Dihydropyrimidinase-related protein 1 (CRMP1) in Homo sapiens [Q14194] (entries 1 to 232 of 464)

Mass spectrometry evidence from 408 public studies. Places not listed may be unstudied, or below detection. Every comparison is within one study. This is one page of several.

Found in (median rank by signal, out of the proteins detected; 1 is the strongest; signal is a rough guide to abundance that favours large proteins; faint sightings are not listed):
- cortical plate	#3 of 2600 (1 study)
- pluripotent stem cell-derived neurons	#20 of 4100 (1 study)
- induced neurons	#25 of 5900 (5 studies, 9 to 160)
- iPSC-derived cortical neurons	#28 of 5500 (2 studies, 12 to 43)
- hippocampal graft (Homo sapiens with Mus musculus)	#34 of 7600 (1 study)
- iPSC-derived neurons	#32 of 6800 (6 studies, 12 to 870)
- iPSC-derived dopaminergic neurons	#42 of 8800 (1 study)
- temporal lobe	#30 of 3800 (1 study)
- cortical organoids	#34 of 4800 (5 studies, 7 to 92)
- cortical neurons	#24 of 2200 (1 study)
- brain organoids (Homo sapiens with Oropouche virus)	#47 of 5200 (1 study)
- frontal lobe	#39 of 3000 (1 study)
- medulloblastoma	#71 of 7700 (2 studies, 66 to 76)
- iPSC-derived midbrain dopaminergic neurons	#70 of 6800 (2 studies, 57 to 84)
- premotor cortex	#53 of 3700 (1 study)
- parietal cortex	#56 of 3700 (1 study)
- medulloblastoma tumor	#84 of 8300 (1 study)
- subplate	#29 of 830 (1 study)
- LGG275 astrocytoma cells	#78 of 5300 (1 study)
- midbrain organoids	#72 of 4400 (2 studies, 8 to 140)
- dentate gyrus	#77 of 4900 (1 study)
- medulla oblongata	#60 of 2900 (1 study)
- differentiated neural progenitor cells	#88 of 5900 (1 study)
- iPSC-derived neuronal cells	#110 of 7600 (1 study)
- cerebral organoids	#90 of 5400 (9 studies, middle half 58 to 220)
- anterior lens capsule	#92 of 5500 (1 study)
- cerebral cortex	#89 of 4600 (6 studies, 54 to 140)
- frontal cortex	#78 of 3500 (6 studies, 28 to 150)
- occipital cortex	#83 of 3800 (1 study)
- iPSC-derived neural cells	#130 of 8300 (1 study)
- cerebellar white matter	#42 of 890 (1 study)
- retina	#90 of 4100 (2 studies, 60 to 120)
- striatum	#42 of 840 (1 study)
- aortic smooth muscle cells	#110 of 5300 (1 study)
- spinal cord	#43 of 820 (1 study)
- Purkinje cells	#89 of 3400 (1 study)
- cerebellar cortex	#52 of 1100 (2 studies, 37 to 67)
- neurons	#120 of 5800 (1 study)
- olfactory bulb	#88 of 3000 (2 studies, 57 to 120)
- glioblastoma tumor	#100 of 3100 (1 study)
- dorsolateral prefrontal cortex	#97 of 2800 (1 study)
- differentiated neurons	#110 of 3200 (1 study)
- hippocampus	#120 of 4100 (4 studies, 78 to 190)
- double-positive cells	#160 of 5800 (1 study)
- IMR-32 cells	#120 of 3200 (1 study)
- prefrontal cortex	#89 of 1600 (3 studies, 47 to 150)
- dorsal subventricular zone	#62 of 770 (1 study)
- ReN-derived astrocytes	#110 of 2300 (1 study)
- lateral ganglionic eminence	#66 of 770 (1 study)
- cerebellum	#150 of 3700 (5 studies, 67 to 150)
- CA1 region of hippocampus	#180 of 5300 (1 study)
- skeletal muscle organoids	#76 of 920 (1 study)
- COR-L24 cells	#250 of 8500 (1 study)
- perirhinal cortex	#200 of 4900 (1 study)
- neural retina	#81 of 810 (1 study)
- neural stem cell spheroids	#150 of 2600 (1 study)
- telencephalic organoids	#230 of 5900 (1 study)
- entorhinal cortex	#210 of 4800 (1 study)
- middle temporal gyrus	#170 of 3200 (1 study)
- medial ganglionic eminence	#85 of 760 (1 study)
- white matter	#140 of 2000 (6 studies, 83 to 230)
- brain	#200 of 3800 (7 studies, 69 to 380)
- MAST109 cells	#310 of 8700 (1 study)
- neural stem cells	#310 of 8400 (2 studies, 92 to 530)
- ventricular zone	#170 of 2600 (1 study)
- Mast97 cells	#320 of 8700 (1 study)
- motor cortex	#200 of 3000 (1 study)
- Hs 578T cells	#270 of 5500 (1 study)
- TT cells	#330 of 8100 (1 study)
- temporal cortex	#260 of 4800 (2 studies, 190 to 320)
- KCNR cells	#350 of 8700 (1 study)
- neuroepithelial stem cells	#220 of 3200 (1 study)
- brainstem organoids	#240 of 3000 (1 study)
- NB1 cells	#400 of 8300 (2 studies, 330 to 470)
- sensorimotor cortex	#260 of 3200 (1 study)
- SK-N-BE(2) cells (Homo sapiens with Human alphaherpesvirus 3)	#350 of 5600 (1 study)
- BE(2)-C cells	#350 of 5400 (2 studies, 150 to 560)
- GSC456 glioblastoma stem cells	#400 of 7000 (1 study)
- substantia nigra	#280 of 3200 (4 studies, 140 to 340)
- iPSC-derived astrocytes (Homo sapiens with JC polyomavirus)	#440 of 7600 (1 study)
- SH-SY5Y cells	#430 of 7100 (14 studies, middle half 200 to 760)
- paraganglioma	#300 of 3500 (1 study)
- high-grade glioma	#300 of 3500 (2 studies, 240 to 360)
- neural progenitor cells	#390 of 5700 (5 studies, 29 to 480)
- PeTa cells	#320 of 3700 (1 study)
- iPSC-derived neural stem cells (Homo sapiens with Dengue virus)	#210 of 1500 (1 study)
- MKL-1 cells (Homo sapiens with Merkel cell polyomavirus)	#350 of 3900 (1 study)
- glioblastoma	#340 of 3600 (7 studies, 250 to 3800)
- iPSC-derived neural stem cells (Homo sapiens with Zika virus)	#220 of 1500 (1 study)
- appendix	#260 of 2000 (1 study)
- seminal vesicle	#240 of 1800 (1 study)
- pancreatic islets	#430 of 5200 (2 studies, 350 to 500)
- diffuse intrinsic pontine glioma cells	#300 of 2600 (1 study)
- anus	#300 of 2600 (1 study)
- differentiated SH-SY5Y cells	#230 of 1300 (1 study)
- brainstem	#410 of 4000 (1 study)
- iPSC-derived neural stem cells	#250 of 1500 (1 study)
- pancreatic β-like cell spheroids	#330 of 2400 (1 study)
- stem cell-derived cerebral organoids	#510 of 5600 (1 study)
- WaGa cells (Homo sapiens with Merkel cell polyomavirus)	#460 of 4200 (1 study)
- LUHMES cells	#490 of 4700 (2 studies, 340 to 640)
- pancreatic neuroendocrine neoplasm	#600 of 7000 (1 study)
- placenta	#360 of 2500 (1 study)
- H9 embryonic stem cells	#490 of 4600 (1 study)
- stem cell-derived islets	#500 of 4700 (1 study)
- prostate	#370 of 2500 (1 study)
- Merkel cell carcinoma xenograft tumor (Homo sapiens with Mus musculus)	#820 of 11000 (1 study)
- SK-N-BE(2) cells	#650 of 6600 (2 studies, 310 to 990)
- HFFF2 cells	#670 of 6700 (1 study)
- SK-N-BE(2)-C cells	#570 of 4700 (1 study)
- induced pluripotent stem cells	#710 of 7000 (20 studies, middle half 570 to 1100)
- patient-derived glioblastoma cells	#540 of 4100 (1 study)
- endometrium	#540 of 4000 (1 study)
- SEM cells	#800 of 8100 (1 study)
- hESC-derived organoids	#820 of 7200 (1 study)
- SU-DIPGXIII cells	#500 of 2600 (1 study)
- iPSC-derived skeletal muscle cells	#340 of 1200 (1 study)
- NT2-D1 cells	#690 of 4800 (1 study)
- embryonic stem cells	#850 of 7100 (6 studies, 540 to 1300)
- stem cell-derived cardiomyocyte aggregates	#650 of 4000 (1 study)
- pheochromocytoma cells	#620 of 3600 (1 study)
- tonsil	#490 of 2200 (1 study)
- HAP1 cells	#890 of 7000 (10 studies, middle half 770 to 1100)
- NBL-S cells	#680 of 3900 (1 study)
- embryoid bodies	#930 of 7200 (1 study)
- NCI-H660 cells	#1100 of 9500 (1 study)
- neuroblastoma cells	#600 of 2700 (2 studies, 390 to 810)
- brain parenchyma	#280 of 570 (1 study)
- CHME3 cells	#710 of 3800 (1 study)
- dental pulp	#350 of 870 (1 study)
- iPSC-derived midbrain progenitor cells	#990 of 6700 (1 study)
- mammary xenograft tumor (Homo sapiens with Mus musculus)	#1100 of 8100 (1 study)
- craniopharyngioma	#770 of 3600 (1 study)
- 2-cell embryo	#1000 of 6100 (1 study)
- intrahepatic cholangiocarcinoma cell lines	#670 of 2700 (1 study)
- lentoid bodies	#1300 of 8700 (1 study)
- astrocytes	#940 of 4800 (2 studies, 120 to 1800)
- SW620 cells	#1200 of 7200 (2 studies, 520 to 1800)
- iPSC-derived astrocytes	#1200 of 6800 (3 studies, 270 to 3200)
- germinal vesicle oocytes	#1100 of 6000 (1 study)
- trophectoderm-like cells	#1300 of 8600 (1 study)
- NT2 cells	#1200 of 6100 (2 studies, 1000 to 1300)
- H4 cells	#1100 of 5100 (1 study)
- gastric tumor stroma	#630 of 1500 (1 study)
- SK-N-SH cells (Homo sapiens with Severe acute respiratory syndrome coronavirus 2)	#1100 of 4600 (1 study)
- HUVEC	#1500 of 7700 (2 studies, 770 to 2200)
- Flp-In T-REx 293 cells	#1600 of 8300 (1 study)
- iPSC-derived cardiomyocyte differentiation culture	#1100 of 4400 (1 study)
- iPSC-derived myoblasts	#1300 of 5700 (1 study)
- iPSC-derived cardiac cells	#1500 of 6800 (1 study)
- colon	#880 of 2300 (3 studies, 230 to 2600)
- lens	#580 of 980 (1 study)
- iPSC-derived endothelial cells	#1500 of 6700 (1 study)
- A673 cells	#1400 of 5900 (2 studies, 640 to 2200)
- iPSC-derived podocytes	#1100 of 3400 (1 study)
- retinal pigment epithelium	#1600 of 7100 (1 study)
- HFFF2 cells (Homo sapiens with Human betaherpesvirus 5)	#1600 of 6800 (1 study)
- cardiac organoids	#1400 of 5200 (2 studies, 850 to 1900)
- pluripotent stem cells	#1500 of 5600 (1 study)
- RH36 cells	#1300 of 4300 (1 study)
- UM-UC-3 cells	#1300 of 4100 (2 studies, 1100 to 1400)
- NLF cells	#1200 of 3600 (1 study)
- meninges	#1000 of 2800 (2 studies, 250 to 1800)
- HFFF-TERT fibroblasts (Homo sapiens with Human betaherpesvirus 5)	#1700 of 7000 (2 studies, 1600 to 1700)
- iPSC-derived cardiomyocytes	#1400 of 4600 (8 studies, middle half 1000 to 1800)
- DAOY cells	#1600 of 5900 (2 studies, 1000 to 2100)
- choroid plexus organoids	#1600 of 6300 (1 study)
- naive pluripotent stem cells	#1300 of 4300 (1 study)
- iPSC-derived retinal pigment epithelium	#1800 of 7600 (1 study)
- ChiPS4 cells	#1300 of 3900 (1 study)
- adrenal medulla	#1000 of 2400 (1 study)
- foreskin fibroblasts	#2000 of 9000 (1 study)
- teratoma	#1300 of 3400 (1 study)
- renal proximal tubular epithelial cells	#1900 of 7500 (1 study)
- RD cells (Homo sapiens with Enterovirus A71)	#1100 of 2600 (1 study)
- decidua	#950 of 1900 (1 study)
- KYSE-270 cells	#2000 of 8300 (1 study)
- blastocyst	#1700 of 5800 (1 study)
- renal proximal tubular epithelial cells (Homo sapiens with BK polyomavirus)	#1900 of 7500 (1 study)
- adrenal gland	#1600 of 4900 (2 studies, 290 to 2800)
- RD cells	#2000 of 7700 (2 studies, 1600 to 2400)
- Ewing sarcoma xenograft tumors (Homo sapiens with Mus musculus)	#1700 of 5600 (1 study)
- MNT-1 cells	#1700 of 5800 (2 studies, 1500 to 1900)
- urothelial cells	#2000 of 7500 (1 study)
- tumor	#1800 of 6200 (1 study)
- iPS cells	#1300 of 3400 (5 studies, 1000 to 1500)
- HFFF-TERT fibroblasts	#1900 of 6900 (2 studies, 1900 to 2000)
- ovary	#1400 of 3600 (2 studies, 270 to 2600)
- 2102Ep cells	#1300 of 3200 (1 study)
- U2OS cells	#1800 of 5400 (17 studies, middle half 1600 to 2400)
- kidney organoids	#1500 of 3800 (2 studies, 600 to 2400)
- HFFF-TERT fibroblasts (Homo sapiens with Vaccinia virus)	#2000 of 6900 (2 studies, 2000 to 2100)
- CHP-212 cells	#1100 of 1900 (1 study)
- urothelial cells (Homo sapiens with BK polyomavirus)	#2200 of 7500 (1 study)
- MO3.13 cells	#1100 of 1700 (2 studies)
- ERα-CALUX cells	#1800 of 4700 (1 study)
- astrocytes (Homo sapiens with Severe acute respiratory syndrome coronavirus 2)	#2000 of 5600 (1 study)
- A2780 cells	#2300 of 7300 (1 study)
- A431 cells	#1800 of 4400 (1 study)
- glioblastoma primary cells	#1600 of 3200 (1 study)
- testis	#1300 of 2000 (1 study)
- trigeminal ganglion	#1400 of 2300 (1 study)
- astrocytes (Homo sapiens with Human immunodeficiency virus 1 with Severe acute respiratory syndrome coronavirus 2)	#2200 of 5600 (1 study)
- fibroblasts	#2400 of 6800 (1 study)
- myotubes	#1400 of 2300 (2 studies, 1400 to 1500)
- HEK293T cells	#2500 of 7000 (10 studies, middle half 1600 to 3300)
- fibroblasts (Homo sapiens with human cytomegalovirus)	#2400 of 6600 (1 study)
- pancreatic duct-like organoids	#2200 of 5200 (2 studies, 1900 to 2500)
- pancreatic tumor	#2800 of 8200 (2 studies, 2700 to 2900)
- IMR-90 cells	#2600 of 7500 (1 study)
- TIG-3 cells	#2500 of 6700 (1 study)
- hepatic progenitor cells	#1800 of 3400 (1 study)
- iPSC-derived cardioids	#2200 of 4600 (1 study)
- hCMEC/D3 cells	#2400 of 5500 (2 studies, 730 to 4100)
- glioblastoma stem cells	#1900 of 3400 (1 study)
- SW480 cells	#2900 of 7900 (5 studies, 1600 to 3500)
- brain microvascular endothelial cells	#2600 of 6300 (2 studies, 1400 to 3900)
- colorectal tumor	#3100 of 8000 (2 studies, 1200 to 5000)
- breast tumor	#2400 of 4600 (1 study)
- VCaP cells	#3000 of 7100 (1 study)
- LPS141 cells	#3300 of 8200 (1 study)
- HEK293 cells	#2800 of 5400 (9 studies, middle half 1800 to 3600)
- SW480 and SW620 cells	#2300 of 3700 (1 study)
- HFFF-TERT fibroblasts (Homo sapiens with human cytomegalovirus)	#2900 of 5800 (1 study)
- pancreas	#3100 of 6400 (2 studies, 2200 to 4000)
- HEK293 Flp-In cells	#3700 of 8400 (1 study)
- lung tumor	#3400 of 6600 (3 studies, 3200 to 4500)
- metastatic pancreatic ductal adenocarcinoma tumor	#3500 of 7000 (1 study)
- iPSC-derived macrophages	#3400 of 6400 (2 studies, 920 to 5900)
- 22Rv1 cells	#3000 of 5100 (1 study)
- induced hepatocytes	#3300 of 5900 (1 study)
- MRC-5 cells	#3300 of 5900 (1 study)